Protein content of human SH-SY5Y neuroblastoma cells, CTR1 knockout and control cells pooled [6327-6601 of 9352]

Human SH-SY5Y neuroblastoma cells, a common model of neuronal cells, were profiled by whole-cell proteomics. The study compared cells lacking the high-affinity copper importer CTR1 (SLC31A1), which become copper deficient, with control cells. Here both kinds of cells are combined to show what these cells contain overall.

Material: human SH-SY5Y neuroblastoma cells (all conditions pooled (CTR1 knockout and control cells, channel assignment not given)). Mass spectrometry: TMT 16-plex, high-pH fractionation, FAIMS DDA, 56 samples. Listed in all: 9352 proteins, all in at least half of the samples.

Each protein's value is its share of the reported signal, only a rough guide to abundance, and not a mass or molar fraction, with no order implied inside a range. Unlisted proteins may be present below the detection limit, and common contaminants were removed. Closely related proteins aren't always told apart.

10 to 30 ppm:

| Gene | Description |
| --- | --- |
| ABCD2 | ATP-binding cassette sub-family D member 2 |
| ABHD13 | Protein ABHD13 |
| ABHD6 | Monoacylglycerol lipase ABHD6 |
| ACTN3 | Alpha-actinin-3 |
| ADARB1 | Double-stranded RNA-specific editase 1 |
| AFG1L | AFG1-like ATPase |
| AIRIM | AFG2-interacting ribosome maturation factor |
| ALAS1 | 5-aminolevulinate synthase, non-specific, mitochondrial |
| ALDH1L2 | Mitochondrial 10-formyltetrahydrofolate dehydrogenase |
| ALKBH2 | DNA oxidative demethylase ALKBH2 |
| AMDHD2 | N-acetylglucosamine-6-phosphate deacetylase |
| ANKRD49 | Ankyrin repeat domain-containing protein 49 |
| AP1AR | AP-1 complex-associated regulatory protein |
| AP3B2 | AP-3 complex subunit beta-2 |
| AP4S1 | AP-4 complex subunit sigma-1 |
| ARHGAP18 | Rho GTPase-activating protein 18 |
| ARHGAP19 | Rho GTPase-activating protein 19 |
| ASAP3 | Arf-GAP with SH3 domain, ANK repeat and PH domain-containing protein 3 |
| ASB6 | Ankyrin repeat and SOCS box protein 6 |
| ATF1 | Cyclic AMP-dependent transcription factor ATF-1 |
| ATG101 | Autophagy-related protein 101 |
| ATG12 | Ubiquitin-like protein ATG12 |
| ATG13 | Autophagy-related protein 13 |
| ATP13A2 | Polyamine-transporting ATPase 13A2 |
| BBS4 | BBSome complex member BBS4 |
| BBS7 | BBSome complex member BBS7 |
| BCL2L1 | Bcl-2-like protein 1 |
| BICC1 | Protein bicaudal C homolog 1 |
| BMP2K | BMP-2-inducible protein kinase |
| BORCS7 | BLOC-1-related complex subunit 7 |
| BTD | Biotinidase |
| C19orf25 | UPF0449 protein C19orf25 |
| C1orf21 | Uncharacterized protein C1orf21 |
| C1orf43 | Protein C1orf43 |
| CAB39L | Calcium-binding protein 39-like |
| CARD19 | Caspase recruitment domain-containing protein 19 |
| CCDC14 | Coiled-coil domain-containing protein 14 |
| CCDC167 | Coiled-coil domain-containing protein 167 |
| CCNY | Cyclin-Y |
| CD81 | CD81 antigen |
| CDK8 | Cyclin-dependent kinase 8 |
| CENPO | Centromere protein O |
| CENPT | Centromere protein T |
| CEP120 | Centrosomal protein of 120 kDa |
| CLMN | Calmin |
| COX16 | Cytochrome c oxidase assembly protein COX16 homolog, mitochondrial |
| COX18 | Cytochrome c oxidase assembly protein COX18, mitochondrial |
| COX20 | Cytochrome c oxidase assembly protein COX20, mitochondrial |
| CROCC2 | Ciliary rootlet coiled-coil protein 2 |
| CRYM | Ketimine reductase mu-crystallin |
| CSNK1D | Casein kinase I isoform delta |
| CTSF | Cathepsin F |
| CTU1 | Cytoplasmic tRNA 2-thiolation protein 1 |
| CUTC | Copper homeostasis protein cutC homolog |
| CYP7B1 | Cytochrome P450 7B1 |
| DCAF5 | DDB1- and CUL4-associated factor 5 |
| DENND4B | DENN domain-containing protein 4B |
| DGKK | Diacylglycerol kinase kappa |
| DGKZ | Diacylglycerol kinase zeta |
| DIP2C | Disco-interacting protein 2 homolog C |
| DKK1 | Dickkopf-related protein 1 |
| EIF4EBP2 | Eukaryotic translation initiation factor 4E-binding protein 2 |
| ELF2 | ETS-related transcription factor Elf-2 |
| EML6 | Echinoderm microtubule-associated protein-like 6 |
| ENDOD1 | Endonuclease domain-containing 1 protein |
| ESCO1 | N-acetyltransferase ESCO1 |
| FAM133B | Protein FAM133B |
| FAM171A2 | Protein FAM171A2 |
| FAM193B | Protein FAM193B |
| FAM200C | Protein FAM200C |
| FAM204A | Protein FAM204A |
| FAM210B | Protein FAM210B, mitochondrial |
| FASTKD1 | FAST kinase domain-containing protein 1, mitochondrial |
| FBXL19 | F-box/LRR-repeat protein 19 |
| FBXO3 | F-box only protein 3 |
| FHIP1B | FHF complex subunit HOOK-interacting protein 1B |
| FILIP1 | Filamin-A-interacting protein 1 |
| FKRP | Ribitol 5-phosphate transferase FKRP |
| GAREM1 | GRB2-associated and regulator of MAPK protein 1 |
| GCAT | 2-amino-3-ketobutyrate coenzyme A ligase, mitochondrial |
| GET1 | Guided entry of tail-anchored proteins factor 1 |
| GFAP | Glial fibrillary acidic protein |
| GFOD2 | Glucose-fructose oxidoreductase domain-containing protein 2 |
| GKAP1 | G kinase-anchoring protein 1 |
| GLRX2 | Glutaredoxin-2, mitochondrial |
| GMEB2 | Glucocorticoid modulatory element-binding protein 2 |
| GPBP1 | Vasculin |
| GPR89B | Golgi pH regulator B |
| GPRIN3 | G protein-regulated inducer of neurite outgrowth 3 |
| HACD1 | Very-long-chain (3R)-3-hydroxyacyl-CoA dehydratase 1 |
| HMGN5 | High mobility group nucleosome-binding domain-containing protein 5 |
| HOOK1 | Protein Hook homolog 1 |
| HSP90AA4P | Putative heat shock protein HSP 90-alpha A4 |
| IFRD1 | Interferon-related developmental regulator 1 |
| IRF2 | Interferon regulatory factor 2 |
| JAGN1 | Protein jagunal homolog 1 |
| JAM2 | Junctional adhesion molecule B |
| KAT6B | Histone acetyltransferase KAT6B |
| KIF3C | Kinesin-like protein KIF3C |
| KIF7 | Kinesin-like protein KIF7 |
| L3MBTL3 | Lethal(3)malignant brain tumor-like protein 3 |
| LIAT1 | Protein LIAT1 |
| LIMK1 | LIM domain kinase 1 |
| LRRC8D | Volume-regulated anion channel subunit LRRC8D |
| LYRM1 | LYR motif-containing protein 1 |
| MAML1 | Mastermind-like protein 1 |
| MAP2K5 | Dual specificity mitogen-activated protein kinase kinase 5 |
| MAPDA | N6-Methyl-AMP deaminase |
| MBD4 | Methyl-CpG-binding domain protein 4 |
| MBTPS1 | Membrane-bound transcription factor site-1 protease |
| MCM8 | DNA helicase MCM8 |
| MED13L | Mediator of RNA polymerase II transcription subunit 13-like |
| MED30 | Mediator of RNA polymerase II transcription subunit 30 |
| MEX3D | RNA-binding protein MEX3D |
| MKRN1 | E3 ubiquitin-protein ligase makorin-1 |
| MLLT10 | Protein AF-10 |
| MMAA | Methylmalonic aciduria type A protein, mitochondrial |
| MPP1 | 55 kDa erythrocyte membrane protein |
| MRGBP | MRG/MORF4L-binding protein |
| MRPL57 | Large ribosomal subunit protein mL63 |
| MRPS18C | Small ribosomal subunit protein bS18m |
| MSL2 | E3 ubiquitin-protein ligase MSL2 |
| MT-ND5 | NADH-ubiquinone oxidoreductase chain 5 |
| MTMR3 | Phosphatidylinositol-3,5-bisphosphate 3-phosphatase MTMR3 |
| MYRIP | Rab effector MyRIP |
| NAB1 | NGFI-A-binding protein 1 |
| NACA2 | Nascent polypeptide-associated complex subunit alpha-2 |
| NAGLU | Alpha-N-acetylglucosaminidase |
| NAT1 | Arylamine N-acetyltransferase 1 |
| NBDY | Negative regulator of P-body association |
| NBEAL1 | Neurobeachin-like protein 1 |
| NCOA1 | Nuclear receptor coactivator 1 |
| NDRG2 | Protein NDRG2 |
| NDRG4 | Protein NDRG4 |
| NEK3 | Serine/threonine-protein kinase Nek3 |
| NEU1 | Sialidase-1 |
| NHEJ1 | Non-homologous end-joining factor 1 |
| NPRL2 | GATOR1 complex protein NPRL2 |
| NTAQ1 | Protein N-terminal glutamine amidohydrolase |
| NTHL1 | Endonuclease III-like protein 1 |
| NUS1 | Dehydrodolichyl diphosphate synthase complex subunit NUS1 |
| NXT1 | NTF2-related export protein 1 |
| ORMDL1 | ORM1-like protein 1 |
| PALD1 | Paladin |
| PANK3 | Pantothenate kinase 3 |
| PCBP4 | Poly(rC)-binding protein 4 |
| PCGF6 | Polycomb group RING finger protein 6 |
| PCLO | Protein piccolo |
| PDE5A | cGMP-specific 3',5'-cyclic phosphodiesterase |
| PDK2 | [Pyruvate dehydrogenase (acetyl-transferring)] kinase isozyme 2, mitochondrial |
| PDSS2 | All trans-polyprenyl-diphosphate synthase PDSS2 |
| PGAM2 | Phosphoglycerate mutase 2 |
| PHAF1 | Phagosome assembly factor 1 |
| PIGH | Phosphatidylinositol N-acetylglucosaminyltransferase subunit H |
| PLA2G15 | Lysosomal phospholipase A and acyltransferase |
| PLD2 | Phospholipase D2 |
| PLEKHA8 | Pleckstrin homology domain-containing family A member 8 |
| PLPP6 | Polyisoprenoid diphosphate/phosphate phosphohydrolase PLPP6 |
| POLR3GL | DNA-directed RNA polymerase III subunit RPC7-like |
| POLR3K | DNA-directed RNA polymerase III subunit RPC10 |
| POMT1 | Protein O-mannosyl-transferase 1 |
| PPFIBP2 | Liprin-beta-2 |
| PPP1R3D | Protein phosphatase 1 regulatory subunit 3D |
| PSRC1 | Proline/serine-rich coiled-coil protein 1 |
| PTOV1 | Prostate tumor-overexpressed gene 1 protein |
| PXMP2 | Peroxisomal membrane protein 2 |
| RAB27A | Ras-related protein Rab-27A |
| RAB5IF | GEL complex subunit OPTI |
| RALB | Ras-related protein Ral-B |
| RAP2A | Ras-related protein Rap-2a |
| RASSF2 | Ras association domain-containing protein 2 |
| RBFA | Putative ribosome-binding factor A, mitochondrial |
| RBPMS2 | RNA-binding protein with multiple splicing 2 |
| RC3H1 | Roquin-1 |
| RECQL4 | ATP-dependent DNA helicase Q4 |
| RETREG3 | Reticulophagy regulator 3 |
| REXO1 | RNA exonuclease 1 homolog |
| RFX3 | Transcription factor RFX3 |
| RHPN2 | Rhophilin-2 |
| RNF146 | E3 ubiquitin-protein ligase RNF146 |
| RPP14 | Ribonuclease P protein subunit p14 |
| RPS6KB2 | Ribosomal protein S6 kinase beta-2 |
| RREB1 | Ras-responsive element-binding protein 1 |
| S100A13 | Protein S100-A13 |
| SAMD8 | Sphingomyelin synthase-related protein 1 |
| SAT2 | Thialysine N-epsilon-acetyltransferase |
| SCGN | Secretagogin |
| SDK1 | Protein sidekick-1 |
| SEC14L2 | SEC14-like protein 2 |
| SECISBP2 | Selenocysteine insertion sequence-binding protein 2 |
| SECISBP2L | Selenocysteine insertion sequence-binding protein 2-like |
| SELENOS | Selenoprotein S |
| SELENOW | Selenoprotein W |
| SEMA3C | Semaphorin-3C |
| SFT2D3 | Vesicle transport protein SFT2C |
| SIAH1 | E3 ubiquitin-protein ligase SIAH1 |
| SIKE1 | Suppressor of IKBKE 1 |
| SKA2 | Spindle and kinetochore-associated protein 2 |
| SLAIN1 | SLAIN motif-containing protein 1 |
| SLC12A6 | Solute carrier family 12 member 6 |
| SLC18A1 | Chromaffin granule amine transporter |
| SLC1A4 | Neutral amino acid transporter A |
| SLC25A44 | Solute carrier family 25 member 44 |
| SLC27A2 | Long-chain fatty acid transport protein 2 |
| SLC35E1 | Solute carrier family 35 member E1 |
| SLC35F6 | Solute carrier family 35 member F6 |
| SLC38A2 | Sodium-coupled neutral amino acid symporter 2 |
| SLC4A2 | Anion exchange protein 2 |
| SLITRK6 | SLIT and NTRK-like protein 6 |
| SMPD1 | Sphingomyelin phosphodiesterase |
| SMUG1 | Single-strand selective monofunctional uracil DNA glycosylase |
| SNAPC1 | snRNA-activating protein complex subunit 1 |
| SP4 | Transcription factor Sp4 |
| SREBF1 | Sterol regulatory element-binding protein 1 |
| SREBF2 | Sterol regulatory element-binding protein 2 |
| SS18L1 | Calcium-responsive transactivator |
| SSH2 | Protein phosphatase Slingshot homolog 2 |
| STARD4 | StAR-related lipid transfer protein 4 |
| STARD7 | StAR-related lipid transfer protein 7, mitochondrial |
| STRA6 | Receptor for retinol uptake STRA6 |
| SUCO | SUN domain-containing ossification factor |
| SUMF1 | Formylglycine-generating enzyme |
| SUOX | Sulfite oxidase, mitochondrial |
| TAB2 | TGF-beta-activated kinase 1 and MAP3K7-binding protein 2 |
| TAF1B | TATA box-binding protein-associated factor RNA polymerase I subunit B |
| TATDN3 | Deoxyribonuclease TATDN3 |
| TAX1BP3 | Tax1-binding protein 3 |
| TBC1D1 | TBC1 domain family member 1 |
| TBC1D25 | TBC1 domain family member 25 |
| TFAP4 | Transcription factor AP-4 |
| TIFA | TRAF-interacting protein with FHA domain-containing protein A |
| TIGD1 | Tigger transposable element-derived protein 1 |
| TLE4 | Transducin-like enhancer protein 4 |
| TMBIM6 | Bax inhibitor 1 |
| TMCC1 | Transmembrane and coiled-coil domains protein 1 |
| TMEM177 | Transmembrane protein 177 |
| TMEM205 | Transmembrane protein 205 |
| TMEM97 | Sigma intracellular receptor 2 |
| TMUB1 | Transmembrane and ubiquitin-like domain-containing protein 1 |
| TNRC18 | Trinucleotide repeat-containing gene 18 protein |
| TNS1 | Tensin-1 |
| TNS3 | Tensin-3 |
| TRAF3 | TNF receptor-associated factor 3 |
| TRMT61A | tRNA (adenine(58)-N(1))-methyltransferase catalytic subunit TRMT61A |
| TRNAU1AP | tRNA selenocysteine 1-associated protein 1 |
| TTPAL | Alpha-tocopherol transfer protein-like |
| TXNL4B | Thioredoxin-like protein 4B |
| TYW5 | tRNA wybutosine-synthesizing protein 5 |
| UBE2L6 | Ubiquitin/ISG15-conjugating enzyme E2 L6 |
| UBL7 | Ubiquitin-like protein 7 |
| UBP1 | Upstream-binding protein 1 |
| UBXN2B | UBX domain-containing protein 2B |
| UTP23 | rRNA-processing protein UTP23 homolog |
| VGLL4 | Transcription cofactor vestigial-like protein 4 |
| VMA21 | Vacuolar ATPase assembly integral membrane protein VMA21 |
| VPS37A | Vacuolar protein sorting-associated protein 37A |
| VPS54 | Vacuolar protein sorting-associated protein 54 |
| WDR17 | WD repeat-containing protein 17 |
| WDSUB1 | WD repeat, SAM and U-box domain-containing protein 1 |
| ZBTB1 | Zinc finger and BTB domain-containing protein 1 |
| ZBTB14 | Zinc finger and BTB domain-containing protein 14 |
| ZBTB34 | Zinc finger and BTB domain-containing protein 34 |
| ZC4H2 | Zinc finger C4H2 domain-containing protein |
| ZCCHC17 | Zinc finger CCHC domain-containing protein 17 |
| ZCCHC24 | Zinc finger CCHC domain-containing protein 24 |
| ZCRB1 | Zinc finger CCHC-type and RNA-binding motif-containing protein 1 |
| ZDHHC6 | Palmitoyltransferase ZDHHC6 |
| ZFAND5 | AN1-type zinc finger protein 5 |
| ZFAND6 | AN1-type zinc finger protein 6 |
| ZNF397 | Zinc finger protein 397 |
| ZNF407 | Zinc finger protein 407 |
| ZNF652 | Zinc finger protein 652 |
| ZNF701 | Zinc finger protein 701 |
| ZNF704 | Zinc finger protein 704 |
| ZNRF2 | E3 ubiquitin-protein ligase ZNRF2 |